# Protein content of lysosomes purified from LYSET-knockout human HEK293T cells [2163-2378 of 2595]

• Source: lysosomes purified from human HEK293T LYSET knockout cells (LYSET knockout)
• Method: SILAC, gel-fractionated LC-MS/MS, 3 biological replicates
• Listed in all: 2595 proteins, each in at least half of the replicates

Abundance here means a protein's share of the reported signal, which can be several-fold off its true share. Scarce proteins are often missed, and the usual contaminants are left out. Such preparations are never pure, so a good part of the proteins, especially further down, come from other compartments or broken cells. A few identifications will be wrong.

| rank | gene name | protein | abundance (ppm) | annotated in |
| --- | --- | --- | --- | --- |
| 2163 | DCTN4 | Dynactin subunit 4 | 19 | cytoplasm and cytoskeleton |
| 2164 | JPT2 | Jupiter microtubule associated homolog 2 | 19 | cytoplasm and nucleus |
| 2165 | LRRC47 | Leucine-rich repeat-containing protein 47 | 19 |  |
| 2166 | FAM219B | Protein FAM219B | 19 |  |
| 2167 | DNMT1 | DNA (cytosine-5)-methyltransferase 1 | 19 | nucleus |
| 2168 | PTPN9 | Tyrosine-protein phosphatase non-receptor type 9 | 19 | cytoplasm |
| 2169 | IMPA1 | Inositol monophosphatase 1 | 19 | cytoplasm |
| 2170 | CGN | Cingulin | 19 | cell junction and tight junction |
| 2171 | WARS1 | Tryptophan--tRNA ligase, cytoplasmic | 19 | cytoplasm |
| 2172 | HIBCH | 3-hydroxyisobutyryl-CoA hydrolase, mitochondrial | 19 | mitochondrion |
| 2173 | KYAT3 | Kynurenine--oxoglutarate transaminase 3 | 18 |  |
| 2174 | CILP2 | Cartilage intermediate layer protein 2 | 18 | secreted and extracellular space |
| 2175 | AZGP1 | Zinc-alpha-2-glycoprotein | 18 | secreted |
| 2176 | F10 | Coagulation factor X | 18 | secreted |
| 2177 | RFC2 | Replication factor C subunit 2 | 18 | nucleus |
| 2178 | NNT | NAD(P) transhydrogenase, mitochondrial | 18 | mitochondrion |
| 2179 | NECAP2 | Adaptin ear-binding coat-associated protein 2 | 18 | cytoplasmic vesicle and clathrin-coated vesicle membrane |
| 2180 | DHFR | Dihydrofolate reductase | 18 | mitochondrion and cytoplasm |
| 2181 | EPN1 | Epsin-1 | 18 | cytoplasm and cell membrane |
| 2182 | EXT2 | Exostosin-2 | 18 | Golgi and endoplasmic reticulum |
| 2183 | SAMM50 | Sorting and assembly machinery component 50 homolog | 18 | mitochondrion and cytoplasm |
| 2184 | TMEM14C | Transmembrane protein 14C | 18 | mitochondrion |
| 2185 | UCHL3 | Ubiquitin carboxyl-terminal hydrolase isozyme L3 | 18 | cytoplasm |
| 2186 | MGAT5 | Alpha-1,6-mannosylglycoprotein 6-beta-N-acetylglucosaminyltransferase A | 18 | Golgi and secreted |
| 2187 | NUP133 | Nuclear pore complex protein Nup133 | 18 | nucleus and nuclear pore complex |
| 2188 | EFNB3 | Ephrin-B3 | 18 | membrane |
| 2189 | PFDN5 | Prefoldin subunit 5 | 18 | nucleus and cytoplasm |
| 2190 | MPP1 | 55 kDa erythrocyte membrane protein | 18 | cell membrane and cell projection |
| 2191 | CLCN6 | H(+)/Cl(-) exchange transporter 6 | 18 | late endosome membrane |
| 2192 | FARSB | Phenylalanine--tRNA ligase beta subunit | 18 | cytoplasm |
| 2193 | EFTUD2 | 116 kDa U5 small nuclear ribonucleoprotein component | 18 | nucleus |
| 2194 | SLK | STE20-like serine/threonine-protein kinase | 18 | cytoplasm |
| 2195 | PCDH17 | Protocadherin-17 | 18 | cell membrane |
| 2196 | SLC2A6 | Solute carrier family 2, facilitated glucose transporter member 6 | 18 | lysosome |
| 2197 | ARSA | Arylsulfatase A | 18 | endoplasmic reticulum and lysosome |
| 2198 | DDX21 | Nucleolar RNA helicase 2 | 17 | nucleus and nucleolus |
| 2199 | MLF1 | Myeloid leukemia factor 1 | 17 | cytoplasm and nucleus |
| 2200 | MYO1D | Unconventional myosin-Id | 17 | cytoplasm and perikaryon |
| 2201 | RAB31 | Ras-related protein Rab-31 | 17 | Golgi and early endosome |
| 2202 | ERBIN | Erbin | 17 | cell junction and hemidesmosome |
| 2203 | TJP2 | Tight junction protein 2 | 17 | cell junction and adherens junction |
| 2204 | GSN | Gelsolin | 17 | cytoplasm and cytoskeleton |
| 2205 | IMPDH1 | Inosine-5'-monophosphate dehydrogenase 1 | 17 | cytoplasm and nucleus |
| 2206 | WWOX | WW domain-containing oxidoreductase | 17 | cytoplasm and nucleus |
| 2207 | MAP2K1 | Dual specificity mitogen-activated protein kinase kinase 1 | 17 | cytoplasm and cytoskeleton |
| 2208 | NEDD4 | E3 ubiquitin-protein ligase NEDD4 | 17 | cytoplasm and nucleus |
| 2209 | SF3B3 | Splicing factor 3B subunit 3 | 17 | nucleus |
| 2210 | RNF34 | E3 ubiquitin-protein ligase RNF34 | 17 | cell membrane and endomembrane system |
| 2211 | MSH2 | DNA mismatch repair protein Msh2 | 17 | nucleus and chromosome |
| 2212 | GGA1 | ADP-ribosylation factor-binding protein GGA1 | 17 | Golgi and endosome membrane |
| 2213 | APBB2 | Amyloid beta precursor protein binding family B member 2 | 17 | endoplasmic reticulum and Golgi |
| 2214 | ATP11A | Phospholipid-transporting ATPase IH | 17 | cell membrane and early endosome |
| 2215 | DCAF7 | DDB1- and CUL4-associated factor 7 | 17 | cytoplasm and nucleus |
| 2216 | UQCRB | Cytochrome b-c1 complex subunit 7 | 17 | mitochondrion |
| 2217 | DPH5 | Diphthine methyl ester synthase | 17 |  |
| 2218 | CCDC126 | Coiled-coil domain-containing protein 126 | 17 | secreted |
| 2219 | PEPD | Xaa-Pro dipeptidase | 17 |  |
| 2220 | B4GALT5 | Beta-1,4-galactosyltransferase 5 | 17 | Golgi |
| 2221 | NCAPH | Condensin complex subunit 2 | 17 | nucleus and cytoplasm |
| 2222 | HUWE1 | E3 ubiquitin-protein ligase HUWE1 | 17 | cytoplasm and nucleus |
| 2223 | PGLS | 6-phosphogluconolactonase | 16 | cytoplasm |
| 2224 | APPL1 | DCC-interacting protein 13-alpha | 16 | early endosome membrane and nucleus |
| 2225 | DFFA | DNA fragmentation factor subunit alpha | 16 | cytoplasm |
| 2226 | BCL2L12 | Bcl-2-like protein 12 | 16 |  |
| 2227 | CAMLG | Guided entry of tail-anchored proteins factor CAMLG | 16 | endoplasmic reticulum |
| 2228 | QNG1 | Queuosine 5'-phosphate N-glycosylase/hydrolase | 16 |  |
| 2229 | CCDC134 | Coiled-coil domain-containing protein 134 | 16 | endoplasmic reticulum and secreted |
| 2230 | PFKP | ATP-dependent 6-phosphofructokinase, platelet type | 16 | cytoplasm |
| 2231 | GLUL | Glutamine synthetase | 16 | cytoplasm and cytosol |
| 2232 | ROCK2 | Rho-associated protein kinase 2 | 16 | cytoplasm and cell membrane |
| 2233 | MRPL22 | Large ribosomal subunit protein uL22m | 16 | mitochondrion |
| 2234 | CACNA2D1 | Voltage-dependent calcium channel subunit alpha-2/delta-1 | 16 | membrane and cell membrane |
| 2235 | DUSP9 | Dual specificity protein phosphatase 9 | 16 | cytoplasm |
| 2236 | FGD6 | FYVE, RhoGEF and PH domain-containing protein 6 | 16 | cytoplasm and cytoskeleton |
| 2237 | SGTA | Small glutamine-rich tetratricopeptide repeat-containing protein alpha | 16 | cytoplasm and nucleus |
| 2238 | HSD17B11 | Estradiol 17-beta-dehydrogenase 11 | 16 | endoplasmic reticulum and lipid droplet |
| 2239 | CPNE8 | Copine-8 | 16 |  |
| 2240 | ISOC1 | Isochorismatase domain-containing protein 1 | 16 |  |
| 2241 | GGA3 | ADP-ribosylation factor-binding protein GGA3 | 16 | Golgi and endosome membrane |
| 2242 | XPNPEP1 | Xaa-Pro aminopeptidase 1 | 16 | cytoplasm and cytosol |
| 2243 | TYMS | Thymidylate synthase | 16 | nucleus and cytoplasm |
| 2244 | CDK2 | Cyclin-dependent kinase 2 | 16 | cytoplasm and cytoskeleton |
| 2245 | ZFYVE26 | Zinc finger FYVE domain-containing protein 26 | 16 | cytoplasm and cytoskeleton |
| 2246 | G3BP1 | Ras GTPase-activating protein-binding protein 1 | 16 | cytoplasm and cytosol |
| 2247 | REEP3 | Receptor expression-enhancing protein 3 | 16 | endoplasmic reticulum |
| 2248 | ATG4B | Cysteine protease ATG4B | 16 | cytoplasm and cytosol |
| 2249 | CCNYL1 | Cyclin-Y-like protein 1 | 16 | cell membrane |
| 2250 | KARS1 | Lysine--tRNA ligase | 16 | cytoplasm and cytosol |
| 2251 | CHD3 | Chromodomain-helicase-DNA-binding protein 3 | 16 | nucleus and pml body |
| 2252 | FRS2 | Fibroblast growth factor receptor substrate 2 | 15 | endomembrane system |
| 2253 | PTDSS2 | Phosphatidylserine synthase 2 | 15 | endoplasmic reticulum |
| 2254 | ACOT2 | Acyl-coenzyme A thioesterase 2, mitochondrial | 15 | mitochondrion |
| 2255 | KCNQ5 | Potassium voltage-gated channel subfamily KQT member 5 | 15 | cell membrane |
| 2256 | COX6C | Cytochrome c oxidase subunit 6C | 15 | mitochondrion |
| 2257 | NIBAN2 | Protein Niban 2 | 15 | cytoplasm and cytosol |
| 2258 | CYC1 | Cytochrome c1, heme protein, mitochondrial | 15 | mitochondrion |
| 2259 | ADGRE5 | Adhesion G protein-coupled receptor E5 | 15 | cell membrane and secreted |
| 2260 | TPM1 | Tropomyosin alpha-1 chain | 15 |  |
| 2261 | EIF4G3 | Eukaryotic translation initiation factor 4 gamma 3 | 15 |  |
| 2262 | ITGA5 | Integrin alpha-5 | 15 | cell membrane and cell junction |
| 2263 | SEZ6L2 | Seizure 6-like protein 2 | 15 | cell membrane and endoplasmic reticulum |
| 2264 | LAMA4 | Laminin subunit alpha-4 | 15 | secreted and extracellular space |
| 2265 | CDC42BPA | Serine/threonine-protein kinase MRCK alpha | 15 | cytoplasm and cell projection |
| 2266 | FUT8 | Alpha-(1,6)-fucosyltransferase | 15 | Golgi |
| 2267 | PIK3R4 | Phosphoinositide 3-kinase regulatory subunit 4 | 15 | late endosome and cytoplasmic vesicle |
| 2268 | PDAP1 | 28 kDa heat- and acid-stable phosphoprotein | 15 |  |
| 2269 | TP53I11 | Tumor protein p53-inducible protein 11 | 15 | membrane |
| 2270 | KCTD6 | BTB/POZ domain-containing protein KCTD6 | 15 | cytoplasm and myofibril |
| 2271 | PMPCA | Mitochondrial-processing peptidase subunit alpha | 15 | mitochondrion |
| 2272 | CC2D1A | Coiled-coil and C2 domain-containing protein 1A | 15 | cytoplasm and nucleus |
| 2273 | SIL1 | Nucleotide exchange factor SIL1 | 15 | endoplasmic reticulum |
| 2274 | HSBP1 | Heat shock factor-binding protein 1 | 15 | nucleus |
| 2275 | CAMK2D | Calcium/calmodulin-dependent protein kinase type II subunit delta | 15 | cell membrane and sarcolemma |
| 2276 | IL4R | Interleukin-4 receptor subunit alpha | 15 | cell membrane and secreted |
| 2277 | COG2 | Conserved oligomeric Golgi complex subunit 2 | 15 | Golgi |
| 2278 | CASK | Peripheral plasma membrane protein CASK | 15 | nucleus and cytoplasm |
| 2279 | CTPS2 | CTP synthase 2 | 15 |  |
| 2280 | TMEM161A | Transmembrane protein 161A | 15 | membrane |
| 2281 | CORO1B | Coronin-1B | 15 | cytoplasm and cytoskeleton |
| 2282 | KDSR | 3-ketodihydrosphingosine reductase | 15 | endoplasmic reticulum |
| 2283 | KCNK5 | Potassium channel subfamily K member 5 | 15 | membrane |
| 2284 | PBDC1 | Protein PBDC1 | 15 |  |
| 2285 | SSRP1 | FACT complex subunit SSRP1 | 14 | nucleus and nucleolus |
| 2286 | EDEM3 | ER degradation-enhancing alpha-mannosidase-like protein 3 | 14 | endoplasmic reticulum |
| 2287 | CHD4 | Chromodomain-helicase-DNA-binding protein 4 | 14 | nucleus and cytoplasm |
| 2288 | PABPC4 | Polyadenylate-binding protein 4 | 14 | cytoplasm |
| 2289 | INCENP | Inner centromere protein | 14 | nucleus and chromosome |
| 2290 | XPNPEP3 | Xaa-Pro aminopeptidase 3 | 14 | mitochondrion and cytoplasm |
| 2291 | DHODH | Dihydroorotate dehydrogenase (quinone), mitochondrial | 14 | mitochondrion |
| 2292 | MRPL15 | Large ribosomal subunit protein uL15m | 14 | mitochondrion |
| 2293 | SCRN1 | Secernin-1 | 14 | cytoplasm |
| 2294 | MAGED2 | Melanoma-associated antigen D2 | 14 |  |
| 2295 | BAG6 | Large proline-rich protein BAG6 | 14 | cytoplasm and cytosol |
| 2296 | GXYLT1 | Glucoside xylosyltransferase 1 | 14 | membrane |
| 2297 | SUMF1 | Formylglycine-generating enzyme | 14 | endoplasmic reticulum |
| 2298 | ITPA | Inosine triphosphate pyrophosphatase | 14 | cytoplasm |
| 2299 | PRKCD | Protein kinase C delta type | 14 | cytoplasm and perinuclear region |
| 2300 | WASHC4 | WASH complex subunit 4 | 14 | early endosome |
| 2301 | PATJ | InaD-like protein | 14 | cell junction and tight junction |
| 2302 | ROCK1 | Rho-associated protein kinase 1 | 14 | cytoplasm and cytoskeleton |
| 2303 | TMOD3 | Tropomodulin-3 | 14 | cytoplasm and cytoskeleton |
| 2304 | ZFYVE16 | Zinc finger FYVE domain-containing protein 16 | 14 | cytoplasm and early endosome membrane |
| 2305 | PPP1R7 | Protein phosphatase 1 regulatory subunit 7 | 14 | nucleus |
| 2306 | ATP8B2 | Phospholipid-transporting ATPase ID | 14 | cell membrane and endoplasmic reticulum |
| 2307 | CCDC50 | Coiled-coil domain-containing protein 50 | 14 | cytoplasm |
| 2308 | DMD | Dystrophin | 14 | cell membrane and sarcolemma |
| 2309 | MBOAT7 | Membrane-bound acylglycerophosphatidylinositol O-acyltransferase MBOAT7 | 14 | endoplasmic reticulum |
| 2310 | ACAD11 | Acyl-CoA dehydrogenase family member 11 | 14 | peroxisome and mitochondrion |
| 2311 | MIEF1 | Mitochondrial dynamics protein MIEF1 | 13 | mitochondrion |
| 2312 | FIBP | Acidic fibroblast growth factor intracellular-binding protein | 13 | nucleus and endomembrane system |
| 2313 | MYG1 | MYG1 exonuclease | 13 | nucleus and nucleoplasm |
| 2314 | COL6A1 | Collagen alpha-1(VI) chain | 13 | secreted and extracellular space |
| 2315 | NPLOC4 | Nuclear protein localization protein 4 homolog | 13 | cytoplasm and cytosol |
| 2316 | CYP20A1 | Cytochrome P450 20A1 | 13 | membrane |
| 2317 | ACSL1 | Long-chain-fatty-acid--CoA ligase 1 | 13 | mitochondrion and peroxisome |
| 2318 | RPA1 | Replication protein A 70 kDa DNA-binding subunit | 13 | nucleus and pml body |
| 2319 | ADCY3 | Adenylate cyclase type 3 | 13 | cell membrane and cytoplasm |
| 2320 | CMPK1 | UMP-CMP kinase | 13 | nucleus and cytoplasm |
| 2321 | SGPL1 | Sphingosine-1-phosphate lyase 1 | 13 | endoplasmic reticulum |
| 2322 | MINDY3 | Ubiquitin carboxyl-terminal hydrolase MINDY-3 | 13 | nucleus |
| 2323 | DDAH1 | N(G),N(G)-dimethylarginine dimethylaminohydrolase 1 | 13 |  |
| 2324 | PPP2R5D | Serine/threonine-protein phosphatase 2A 56 kDa regulatory subunit delta isoform | 13 | cytoplasm and nucleus |
| 2325 | PITRM1 | Presequence protease, mitochondrial | 13 | mitochondrion |
| 2326 | UBE2O | (E3-independent) E2 ubiquitin-conjugating enzyme | 13 | cytoplasm and nucleus |
| 2327 | APLP1 | Amyloid beta precursor like protein 1 | 13 | cell membrane and cytoplasm |
| 2328 | ARG2 | Arginase-2, mitochondrial | 13 | mitochondrion |
| 2329 | DENND10 | DENN domain-containing protein 10 | 13 | late endosome |
| 2330 | CHSY1 | Chondroitin sulfate synthase 1 | 13 | Golgi and secreted |
| 2331 | NUS1 | Dehydrodolichyl diphosphate synthase complex subunit NUS1 | 12 | endoplasmic reticulum |
| 2332 | FAF1 | FAS-associated factor 1 | 12 | nucleus |
| 2333 | UBA5 | Ubiquitin-like modifier-activating enzyme 5 | 12 | cytoplasm and nucleus |
| 2334 | RSU1 | Ras suppressor protein 1 | 12 |  |
| 2335 | KIF20A | Kinesin-like protein KIF20A | 12 | Golgi and cytoplasm |
| 2336 | TBCD | Tubulin-specific chaperone D | 12 | cell junction and tight junction |
| 2337 | PIP4K2C | Phosphatidylinositol 5-phosphate 4-kinase type-2 gamma | 12 | endoplasmic reticulum and cytoplasm |
| 2338 | TUBB2B | Tubulin beta-2B chain | 12 | cytoplasm and cytoskeleton |
| 2339 | RAE1 | mRNA export factor RAE1 | 12 | cytoplasm and nucleus |
| 2340 | NCCRP1 | F-box only protein 50 | 12 | cytoplasm |
| 2341 | WASF2 | Actin-binding protein WASF2 | 12 | cytoplasm and cytoskeleton |
| 2342 | TNIK | TRAF2 and NCK-interacting protein kinase | 12 | nucleus and cytoplasm |
| 2343 | TPGS1 | Tubulin polyglutamylase complex subunit 1 | 12 | cytoplasm and cytoskeleton |
| 2344 | CHPF | Chondroitin sulfate synthase 2 | 12 | Golgi and cytoplasm |
| 2345 | TOR3A | Torsin-3A | 12 | cytoplasm and endoplasmic reticulum |
| 2346 | ENTREP3 | Protein ENTREP3 | 12 | membrane |
| 2347 | CHPF2 | Chondroitin sulfate glucuronyltransferase | 12 | Golgi |
| 2348 | EI24 | Etoposide-induced protein 2.4 homolog | 12 | nucleus and cytoplasm |
| 2349 | CORO7 | Coronin-7 | 12 | Golgi and cytoplasmic vesicle |
| 2350 | SLC29A3 | Equilibrative nucleoside transporter 3 | 12 | lysosome and late endosome membrane |
| 2351 | EMC4 | ER membrane protein complex subunit 4 | 12 | endoplasmic reticulum |
| 2352 | RIDA | 2-iminobutanoate/2-iminopropanoate deaminase | 12 | cytoplasm and nucleus |
| 2353 | PPP2R5E | Serine/threonine-protein phosphatase 2A 56 kDa regulatory subunit epsilon isoform | 12 | cytoplasm |
| 2354 | PGP | Glycerol-3-phosphate phosphatase | 12 |  |
| 2355 | HK1 | Hexokinase-1 | 12 | mitochondrion and cytoplasm |
| 2356 | FERMT2 | Fermitin family homolog 2 | 12 | cytoplasm and cell cortex |
| 2357 | DSTYK | Dual serine/threonine and tyrosine protein kinase | 12 | cytoplasm and cell membrane |
| 2358 | TMEM185B | Transmembrane protein 185B | 11 | membrane |
| 2359 | MOXD1 | DBH-like monooxygenase protein 1 | 11 | endoplasmic reticulum |
| 2360 | STON2 | Stonin-2 | 11 | cytoplasm and membrane |
| 2361 | PLSCR3 | Phospholipid scramblase 3 | 11 | mitochondrion and nucleus |
| 2362 | MFN2 | Mitofusin-2 | 11 | mitochondrion |
| 2363 | TRIM26 | Tripartite motif-containing protein 26 | 11 | cytoplasm and nucleus |
| 2364 | SSX2IP | Afadin- and alpha-actinin-binding protein | 11 | cell junction and adherens junction |
| 2365 | GMPPA | Mannose-1-phosphate guanylyltransferase regulatory subunit alpha | 11 | cytoplasm |
| 2366 | SLC16A10 | Monocarboxylate transporter 10 | 11 | cell membrane and basolateral cell membrane |
| 2367 | GTPBP1 | GTP-binding protein 1 | 11 | cytoplasm |
| 2368 | PCNX3 | Pecanex-like protein 3 | 11 | membrane |
| 2369 | TIAL1 | Nucleolysin TIAR | 11 | nucleus and cytoplasm |
| 2370 | LRRC8D | Volume-regulated anion channel subunit LRRC8D | 11 | cell membrane and endoplasmic reticulum |
| 2371 | NUP160 | Nuclear pore complex protein Nup160 | 11 | nucleus and nuclear pore complex |
| 2372 | TMTC3 | Protein O-mannosyl-transferase TMTC3 | 11 | membrane and endoplasmic reticulum |
| 2373 | HYCC1 | Hyccin | 11 | cytoplasm and cytosol |
| 2374 | PTGES2 | Prostaglandin E synthase 2 | 11 |  |
| 2375 | BNIP3 | BCL2/adenovirus E1B 19 kDa protein-interacting protein 3 | 11 | mitochondrion |
| 2376 | LRSAM1 | E3 ubiquitin-protein ligase LRSAM1 | 11 | cytoplasm |
| 2377 | SLC36A4 | Neutral amino acid uniporter 4 | 11 | lysosome |
| 2378 | KRTCAP2 | Dolichyl-diphosphooligosaccharide--protein glycosyltransferase subunit KCP2 | 11 | endoplasmic reticulum |